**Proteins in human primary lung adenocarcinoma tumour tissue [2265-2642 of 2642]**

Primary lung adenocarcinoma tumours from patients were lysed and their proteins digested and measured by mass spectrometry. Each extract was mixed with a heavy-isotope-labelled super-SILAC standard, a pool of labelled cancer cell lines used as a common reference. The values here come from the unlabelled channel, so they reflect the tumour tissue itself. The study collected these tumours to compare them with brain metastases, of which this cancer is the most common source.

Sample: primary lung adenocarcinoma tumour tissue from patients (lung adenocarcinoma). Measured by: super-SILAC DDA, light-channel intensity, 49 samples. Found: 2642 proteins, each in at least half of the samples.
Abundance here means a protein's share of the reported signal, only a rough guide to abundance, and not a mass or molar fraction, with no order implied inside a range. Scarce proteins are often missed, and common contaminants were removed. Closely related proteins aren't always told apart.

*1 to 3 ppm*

| gene name | name |
| --- | --- |
| A1BG | Alpha-1B-glycoprotein |
| AARSD1 | Alanyl-tRNA editing protein Aarsd1 |
| ABCB7 | Iron-sulfur clusters transporter ABCB7, mitochondrial |
| ABR | Active breakpoint cluster region-related protein |
| AKR1C2 | Aldo-keto reductase family 1 member C2 |
| APLP2 | Amyloid beta precursor like protein 2 |
| ARFGAP2 | ADP-ribosylation factor GTPase-activating protein 2 |
| ARHGAP45 | Rho GTPase-activating protein 45 |
| ARL3 | ADP-ribosylation factor-like protein 3 |
| ARMCX3 | Armadillo repeat-containing X-linked protein 3 |
| ASMTL | Probable bifunctional dTTP/UTP pyrophosphatase/methyltransferase protein |
| ASNS | Asparagine synthetase [glutamine-hydrolyzing] |
| ATAD1 | Outer mitochondrial transmembrane helix translocase |
| ATG3 | Ubiquitin-like-conjugating enzyme ATG3 |
| ATL2 | Atlastin-2 |
| BAIAP2 | BAR/IMD domain-containing adapter protein 2 |
| BCCIP | BRCA2 and CDKN1A-interacting protein |
| BRI3BP | BRI3-binding protein |
| BUD31 | Protein BUD31 homolog |
| CCDC124 | Coiled-coil domain-containing protein 124 |
| CD109 | CD109 antigen |
| CDC42BPB | Serine/threonine-protein kinase MRCK beta |
| CDH13 | Cadherin-13 |
| CDK4 | Cyclin-dependent kinase 4 |
| CDO1 | Cysteine dioxygenase type 1 |
| CLIP1 | CAP-Gly domain-containing linker protein 1 |
| CLUH | Clustered mitochondria protein homolog |
| CPM | Carboxypeptidase M |
| CRELD2 | Protein disulfide isomerase CRELD2 |
| CTH | Cystathionine gamma-lyase |
| CTNNBL1 | Beta-catenin-like protein 1 |
| CTPS2 | CTP synthase 2 |
| CWC15 | Spliceosome-associated protein CWC15 homolog |
| CZIB | CXXC motif containing zinc binding protein |
| DCTD | Deoxycytidylate deaminase |
| DCTN3 | Dynactin subunit 3 |
| DCTPP1 | dCTP pyrophosphatase 1 |
| DDX20 | Probable ATP-dependent RNA helicase DDX20 |
| DDX24 | ATP-dependent RNA helicase DDX24 |
| DDX27 | Probable ATP-dependent RNA helicase DDX27 |
| DDX47 | Probable ATP-dependent RNA helicase DDX47 |
| DFFA | DNA fragmentation factor subunit alpha |
| DHCR24 | Delta(24)-sterol reductase |
| DIS3 | Exosome complex exonuclease RRP44 |
| DNMT1 | DNA (cytosine-5)-methyltransferase 1 |
| DPM3 | Dolichol-phosphate mannosyltransferase subunit 3 |
| DR1 | Protein Dr1 |
| DTYMK | Thymidylate kinase |
| EIF2B2 | Translation initiation factor eIF2B subunit beta |
| EIF2B5 | Translation initiation factor eIF2B subunit epsilon |
| ELAC2 | Zinc phosphodiesterase ELAC protein 2 |
| EPS8 | Epidermal growth factor receptor kinase substrate 8 |
| ETHE1 | Persulfide dioxygenase ETHE1, mitochondrial |
| EXOC1 | Exocyst complex component 1 |
| FAM136A | Protein FAM136A |
| FHOD1 | FH1/FH2 domain-containing protein 1 |
| FKBP15 | FK506-binding protein 15 |
| FKBP8 | Peptidyl-prolyl cis-trans isomerase FKBP8 |
| FMR1 | Fragile X messenger ribonucleoprotein 1 |
| FNDC3A | Fibronectin type-III domain-containing protein 3A |
| GAK | Cyclin-G-associated kinase |
| GAPVD1 | GTPase-activating protein and VPS9 domain-containing protein 1 |
| GATAD2B | Transcriptional repressor p66-beta |
| GATD3 | Glutamine amidotransferase-like class 1 domain-containing protein 3, mitochondrial |
| GCLM | Glutamate--cysteine ligase regulatory subunit |
| GGCT | Gamma-glutamylcyclotransferase |
| GGH | Gamma-glutamyl hydrolase |
| GIT2 | ARF GTPase-activating protein GIT2 |
| GK/GK3 | Glycerol kinase |
| GLA | Alpha-galactosidase A |
| GLRX5 | Glutaredoxin-related protein 5, mitochondrial |
| GNL1 | Guanine nucleotide-binding protein-like 1 |
| GOLIM4 | Golgi integral membrane protein 4 |
| GON7 | EKC/KEOPS complex subunit GON7 |
| GRIPAP1 | GRIP1-associated protein 1 |
| GSS | Glutathione synthetase |
| HDGFL2 | Hepatoma-derived growth factor-related protein 2 |
| HEATR1 | HEAT repeat-containing protein 1 |
| HERC4 | Probable E3 ubiquitin-protein ligase HERC4 |
| HEXIM1 | Protein HEXIM1 |
| HGS | Hepatocyte growth factor-regulated tyrosine kinase substrate |
| HIP1R | Huntingtin-interacting protein 1-related protein |
| HK2 | Hexokinase-2 |
| HMGA2 | High mobility group protein HMGI-C |
| HPGD | 15-hydroxyprostaglandin dehydrogenase [NAD(+)] |
| HSPA14 | Heat shock 70 kDa protein 14 |
| HSPA4L | Heat shock 70 kDa protein 4L |
| IDE | Insulin-degrading enzyme |
| IGHV1-18 | Immunoglobulin heavy variable 1-18 |
| IMPDH1 | Inosine-5'-monophosphate dehydrogenase 1 |
| INTS3 | Integrator complex subunit 3 |
| ITGA6 | Integrin alpha-6 |
| KIF2A | Kinesin-like protein KIF2A |
| KPNA1 | Importin subunit alpha-5 |
| LACTB2 | Endoribonuclease LACTB2 |
| LAMA3 | Laminin subunit alpha-3 |
| LGALS9 | Galectin-9 |
| LMF2 | Lipase maturation factor 2 |
| LNPEP | Leucyl-cystinyl aminopeptidase |
| LSM6 | U6 snRNA-associated Sm-like protein LSm6 |
| MFAP1 | Microfibrillar-associated protein 1 |
| MPHOSPH10 | U3 small nucleolar ribonucleoprotein protein MPP10 |
| MPRIP | Myosin phosphatase Rho-interacting protein |
| MRPL10 | Large ribosomal subunit protein uL10m |
| MRPL11 | Large ribosomal subunit protein uL11m |
| MRPL24 | Large ribosomal subunit protein uL24m |
| MRPL38 | Large ribosomal subunit protein mL38 |
| MRPL39 | Large ribosomal subunit protein mL39 |
| MRPL40 | Large ribosomal subunit protein mL40 |
| MRPL44 | Large ribosomal subunit protein mL44 |
| MRPL47 | Large ribosomal subunit protein uL29m |
| MRPL50 | Large ribosomal subunit protein mL50 |
| MRPL53 | Large ribosomal subunit protein mL53 |
| MRPS18A | Large ribosomal subunit protein mL66 |
| MRPS27 | Small ribosomal subunit protein mS27 |
| MRPS30 | Large ribosomal subunit protein mL65 |
| MRPS34 | Small ribosomal subunit protein mS34 |
| MRPS7 | Small ribosomal subunit protein uS7m |
| MSH6 | DNA mismatch repair protein Msh6 |
| MTA2 | Metastasis-associated protein MTA2 |
| MTCH1 | Mitochondrial carrier homolog 1 |
| MTHFD1L | Monofunctional C1-tetrahydrofolate synthase, mitochondrial |
| MVD | Diphosphomevalonate decarboxylase |
| MYDGF | Myeloid-derived growth factor |
| MYG1 | MYG1 exonuclease |
| NDUFB11 | NADH dehydrogenase [ubiquinone] 1 beta subcomplex subunit 11, mitochondrial |
| NDUFS4 | NADH dehydrogenase [ubiquinone] iron-sulfur protein 4, mitochondrial |
| NFIC | Nuclear factor 1 C-type |
| NIFK | MKI67 FHA domain-interacting nucleolar phosphoprotein |
| NOC4L | Nucleolar complex protein 4 homolog |
| NOL11 | Nucleolar protein 11 |
| NOP10 | H/ACA ribonucleoprotein complex subunit 3 |
| NRDC | Nardilysin |
| NTMT1 | N-terminal Xaa-Pro-Lys N-methyltransferase 1 |
| NTPCR | Cancer-related nucleoside-triphosphatase |
| NUBP1 | Cytosolic Fe-S cluster assembly factor NUBP1 |
| NUCKS1 | Nuclear ubiquitous casein and cyclin-dependent kinase substrate 1 |
| NUDCD2 | NudC domain-containing protein 2 |
| NUDCD3 | NudC domain-containing protein 3 |
| NUP160 | Nuclear pore complex protein Nup160 |
| NUP35 | Nucleoporin NUP35 |
| NXN | Nucleoredoxin |
| OXCT1 | Succinyl-CoA:3-ketoacid coenzyme A transferase 1, mitochondrial |
| PDCD11 | Protein RRP5 homolog |
| PDHX | Pyruvate dehydrogenase protein X component, mitochondrial |
| PEA15 | Astrocytic phosphoprotein PEA-15 |
| PELP1 | Proline-, glutamic acid- and leucine-rich protein 1 |
| PEPD | Xaa-Pro dipeptidase |
| PES1 | Pescadillo homolog |
| PEX11B | Peroxisomal membrane protein 11B |
| PGM2L1 | Glucose 1,6-bisphosphate synthase |
| PGM3 | Phosphoacetylglucosamine mutase |
| PIR | Pirin |
| PITPNB | Phosphatidylinositol transfer protein beta isoform |
| PLPBP | Pyridoxal phosphate homeostasis protein |
| PLRG1 | Pleiotropic regulator 1 |
| PLXNB2 | Plexin-B2 |
| PNKP | Bifunctional polynucleotide phosphatase/kinase |
| POLDIP3 | Polymerase delta-interacting protein 3 |
| POLR2A | DNA-directed RNA polymerase II subunit RPB1 |
| PPIL1 | Peptidyl-prolyl cis-trans isomerase-like 1 |
| PPIL3 | Peptidyl-prolyl cis-trans isomerase-like 3 |
| PPOX | Protoporphyrinogen oxidase |
| PPP5C | Serine/threonine-protein phosphatase 5 |
| PPP6R3 | Serine/threonine-protein phosphatase 6 regulatory subunit 3 |
| PROCR | Endothelial protein C receptor |
| PRRC2A | Protein PRRC2A |
| PSPH | Phosphoserine phosphatase |
| PUM3 | Pumilio homolog 3 |
| PUS7 | Pseudouridylate synthase 7 homolog |
| RAB27B | Ras-related protein Rab-27B |
| RAB34 | Ras-related protein Rab-34 |
| RAB3GAP1 | Rab3 GTPase-activating protein catalytic subunit |
| RAB3GAP2 | Rab3 GTPase-activating protein non-catalytic subunit |
| RABGGTA | Geranylgeranyl transferase type-2 subunit alpha |
| RABL6 | Rab-like protein 6 |
| RAP1GDS1 | Rap1 GTPase-GDP dissociation stimulator 1 |
| RBM15 | RNA-binding protein 15 |
| RBM42 | RNA-binding protein 42 |
| RFC4 | Replication factor C subunit 4 |
| RHOC | Rho-related GTP-binding protein RhoC |
| RPL22L1 | Ribosomal protein eL22-like |
| RPL7L1 | Ribosomal protein uL30-like |
| RRM1 | Ribonucleoside-diphosphate reductase large subunit |
| RRP1 | Ribosomal RNA processing protein 1 homolog A |
| RRP9 | U3 small nucleolar RNA-interacting protein 2 |
| SERPINE2 | Glia-derived nexin |
| SH3GLB2 | Endophilin-B2 |
| SHPK | Sedoheptulokinase |
| SHTN1 | Shootin-1 |
| SLC12A2 | Solute carrier family 12 member 2 |
| SLC34A2 | Sodium-dependent phosphate transport protein 2B |
| SLC35F6 | Solute carrier family 35 member F6 |
| SLC7A5 | Large neutral amino acids transporter small subunit 1 |
| SLK | STE20-like serine/threonine-protein kinase |
| SMC4 | Structural maintenance of chromosomes protein 4 |
| SMCHD1 | Structural maintenance of chromosomes flexible hinge domain-containing protein 1 |
| SMN1 | Survival motor neuron protein |
| SPART | Spartin |
| SRP19 | Signal recognition particle 19 kDa protein |
| SRPK1 | SRSF protein kinase 1 |
| STAM | Signal transducing adapter molecule 1 |
| STRN3 | Striatin-3 |
| STXBP3 | Syntaxin-binding protein 3 |
| SUPT5H | Transcription elongation factor SPT5 |
| SYNE1 | Nesprin-1 |
| TBK1 | Serine/threonine-protein kinase TBK1 |
| TBL3 | Transducin beta-like protein 3 |
| TMSB10 | Thymosin beta-10 |
| TNFAIP3 | Tumor necrosis factor alpha-induced protein 3 |
| TP53BP1 | TP53-binding protein 1 |
| TRIM47 | E3 ubiquitin-protein ligase TRIM47 |
| TRIR | Telomerase RNA component interacting RNase |
| TRMT10C | tRNA methyltransferase 10 homolog C |
| TSR1 | Pre-rRNA-processing protein TSR1 homolog |
| UBE2O | (E3-independent) E2 ubiquitin-conjugating enzyme |
| UBE3A | Ubiquitin-protein ligase E3A |
| UNC45A | Protein unc-45 homolog A |
| VWF | von Willebrand factor |
| WASHC2A/WASHC2C | WASH complex subunit 2A |
| WDR26 | WD repeat-containing protein 26 |
| WDR36 | WD repeat-containing protein 36 |
| WDR77 | Methylosome protein WDR77 |
| XPO5 | Exportin-5 |
| YAP1 | Transcriptional coactivator YAP1 |
| YTHDF3 | YTH domain-containing family protein 3 |
| ZC3HAV1L | Zinc finger CCCH-type antiviral protein 1-like |
| ZFR | Zinc finger RNA-binding protein |
| ZNF185 | Zinc finger protein 185 |
| ZNF326 | DBIRD complex subunit ZNF326 |

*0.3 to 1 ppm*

| gene name | description |
| --- | --- |
| AATF | Protein AATF |
| ABCC1 | Multidrug resistance-associated protein 1 |
| ABCF2 | ATP-binding cassette sub-family F member 2 |
| ABRAXAS2 | BRISC complex subunit Abraxas 2 |
| ADISSP | Adipose-secreted signaling protein |
| ALDH1A3 | Retinaldehyde dehydrogenase 3 |
| ANTXR1 | Anthrax toxin receptor 1 |
| BAIAP2L1 | BAR/IMD domain-containing adapter protein 2-like 1 |
| BMS1 | Ribosome biogenesis protein BMS1 homolog |
| CASP7 | Caspase-7 |
| CBR3 | Carbonyl reductase [NADPH] 3 |
| CBX1 | Chromobox protein homolog 1 |
| CDC73 | Parafibromin |
| CDKN2A | Cyclin-dependent kinase inhibitor 2A |
| CEBPZ | CCAAT/enhancer-binding protein zeta |
| CENPV | Centromere protein V |
| CFAP20 | Cilia- and flagella-associated protein 20 |
| CHMP1A | Charged multivesicular body protein 1a |
| CLPB | Mitochondrial disaggregase |
| CLPX | ATP-dependent clpX-like chaperone, mitochondrial |
| COA6 | Cytochrome c oxidase assembly factor 6 homolog |
| CTSL | Procathepsin L |
| CUL4B | Cullin-4B |
| DHX29 | ATP-dependent RNA helicase DHX29 |
| DHX30 | ATP-dependent RNA helicase DHX30 |
| DNTTIP2 | Deoxynucleotidyltransferase terminal-interacting protein 2 |
| ELP1 | Elongator complex protein 1 |
| EMG1 | Ribosomal RNA small subunit methyltransferase NEP1 |
| ENSA | Alpha-endosulfine |
| ERBIN | Erbin |
| EXOSC3 | Exosome complex component RRP40 |
| FOXK1 | Forkhead box protein K1 |
| GEMIN5 | Gem-associated protein 5 |
| GPHN | Gephyrin |
| GRWD1 | Glutamate-rich WD repeat-containing protein 1 |
| GTF2F1 | General transcription factor IIF subunit 1 |
| HCCS | Holocytochrome c-type synthase |
| HINT2 | Adenosine 5'-monophosphoramidase HINT2 |
| HMBS | Porphobilinogen deaminase |
| HSPBP1 | Hsp70-binding protein 1 |
| IK | Protein Red |
| ILKAP | Integrin-linked kinase-associated serine/threonine phosphatase 2C |
| IMUP | Immortalization up-regulated protein |
| ITPK1 | Inositol-tetrakisphosphate 1-kinase |
| LAS1L | Ribosomal biogenesis protein LAS1L |
| LRATD2 | Protein LRATD2 |
| MAK16 | Protein MAK16 homolog |
| MAP1A | Microtubule-associated protein 1A |
| MAP4K4 | Mitogen-activated protein kinase kinase kinase kinase 4 |
| MAP7 | Ensconsin |
| MET | Hepatocyte growth factor receptor |
| METAP2 | Methionine aminopeptidase 2 |
| MOV10 | Helicase MOV-10 |
| MRPS16 | Small ribosomal subunit protein bS16m |
| MRPS9 | Small ribosomal subunit protein uS9m |
| MT2A/MT1G/MT1M/… | Metallothionein-2 |
| NCAPD2 | Condensin complex subunit 1 |
| NENF | Neudesin |
| NOC2L | Nucleolar complex protein 2 homolog |
| NOL10 | Nucleolar protein 10 |
| NOP16 | Nucleolar protein 16 |
| NQO2 | Ribosyldihydronicotinamide dehydrogenase [quinone] |
| NRCAM | Neuronal cell adhesion molecule |
| NT5DC1 | 5'-nucleotidase domain-containing protein 1 |
| NUDT19 | Acyl-coenzyme A diphosphatase NUDT19 |
| NUP188 | Nucleoporin NUP188 |
| OAS1 | 2'-5'-oligoadenylate synthase 1 |
| OGFR | Opioid growth factor receptor |
| OSGEP | tRNA N6-adenosine threonylcarbamoyltransferase |
| PDE12 | 2',5'-phosphodiesterase 12 |
| PEX14 | Peroxisomal membrane protein PEX14 |
| PGP | Glycerol-3-phosphate phosphatase |
| PHF6 | PHD finger protein 6 |
| PLCB3 | 1-phosphatidylinositol 4,5-bisphosphate phosphodiesterase beta-3 |
| PLEKHA5 | Pleckstrin homology domain-containing family A member 5 |
| PMM2 | Phosphomannomutase 2 |
| POLD1 | DNA polymerase delta catalytic subunit |
| POLE3 | DNA polymerase epsilon subunit 3 |
| POP1 | Ribonucleases P/MRP protein subunit POP1 |
| PPAT | Amidophosphoribosyltransferase |
| PSMG1 | Proteasome assembly chaperone 1 |
| PSMG3 | Proteasome assembly chaperone 3 |
| PWP2 | Periodic tryptophan protein 2 homolog |
| RAB3D | Ras-related protein Rab-3D |
| RBM26 | RNA-binding protein 26 |
| RFC2 | Replication factor C subunit 2 |
| RHEB | GTP-binding protein Rheb |
| RRP1B | Ribosomal RNA processing protein 1 homolog B |
| RSF1 | Remodeling and spacing factor 1 |
| SCLY | Selenocysteine lyase |
| SLC4A7 | Sodium bicarbonate cotransporter 3 |
| SMNDC1 | Survival of motor neuron-related-splicing factor 30 |
| SNCA | Alpha-synuclein |
| TBCD | Tubulin-specific chaperone D |
| THBD | Thrombomodulin |
| TIMM10 | Mitochondrial import inner membrane translocase subunit Tim10 |
| TNFAIP2 | Tumor necrosis factor alpha-induced protein 2 |
| TOMM6 | Mitochondrial import receptor subunit TOM6 homolog |
| TPRKB | EKC/KEOPS complex subunit TPRKB |
| UBAP2 | Ubiquitin-associated protein 2 |
| UBE2V2 | Ubiquitin-conjugating enzyme E2 variant 2 |
| UTP14A | U3 small nucleolar RNA-associated protein 14 homolog A |
| UTP15 | U3 small nucleolar RNA-associated protein 15 homolog |
| UTP18 | U3 small nucleolar RNA-associated protein 18 homolog |
| WDR75 | WD repeat-containing protein 75 |

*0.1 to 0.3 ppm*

| gene name | name |
| --- | --- |
| AFG2A | ATPase family gene 2 protein homolog A |
| CASP8 | Caspase-8 |
| CBS | Cystathionine beta-synthase |
| CCN1 | CCN family member 1 |
| CD70 | CD70 antigen |
| CEP170 | Centrosomal protein of 170 kDa |
| CHD1 | Chromodomain-helicase-DNA-binding protein 1 |
| COA7 | Cytochrome c oxidase assembly factor 7 |
| DDX55 | ATP-dependent RNA helicase DDX55 |
| FGD6 | FYVE, RhoGEF and PH domain-containing protein 6 |
| HEATR3 | HEAT repeat-containing protein 3 |
| HYPK | Huntingtin-interacting protein K |
| IDI1 | Isopentenyl-diphosphate Delta-isomerase 1 |
| IGF2BP2 | Insulin-like growth factor 2 mRNA-binding protein 2 |
| IMPA1 | Inositol monophosphatase 1 |
| MAGEB2 | Melanoma-associated antigen B2 |
| MMTAG2 | Multiple myeloma tumor-associated protein 2 |
| MRPS26 | Small ribosomal subunit protein mS26 |
| NCAPH | Condensin complex subunit 2 |
| PLCB1 | 1-phosphatidylinositol 4,5-bisphosphate phosphodiesterase beta-1 |
| PM20D2 | Xaa-Arg dipeptidase |
| PNPO | Pyridoxine-5'-phosphate oxidase |
| POLR1B | DNA-directed RNA polymerase I subunit RPA2 |
| PPIG | Peptidyl-prolyl cis-trans isomerase G |
| PREP | Prolyl endopeptidase |
| PUS1 | Pseudouridylate synthase 1 homolog |
| QTRT1 | Queuine tRNA-ribosyltransferase catalytic subunit 1 |
| RAB3B | Ras-related protein Rab-3B |
| RAB3C | Ras-related protein Rab-3C |
| RFC3 | Replication factor C subunit 3 |
| RFK | Riboflavin kinase |
| RPE | Ribulose-phosphate 3-epimerase |
| SLC16A1 | Monocarboxylate transporter 1 |
| SMC2 | Structural maintenance of chromosomes protein 2 |
| TEX10 | Testis-expressed protein 10 |
| TFPI2 | Tissue factor pathway inhibitor 2 |
| TRMT1 | tRNA (guanine(26)-N(2))-dimethyltransferase |
| TRMT6 | tRNA (adenine(58)-N(1))-methyltransferase non-catalytic subunit TRM6 |
| UTP4 | U3 small nucleolar RNA-associated protein 4 homolog |

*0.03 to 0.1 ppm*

| gene | description |
| --- | --- |
| FTO | Alpha-ketoglutarate-dependent dioxygenase FTO |
| PSME4 | Proteasome activator complex subunit 4 |
| SLC2A13 | Proton myo-inositol cotransporter |
| TNFRSF10B | Tumor necrosis factor receptor superfamily member 10B |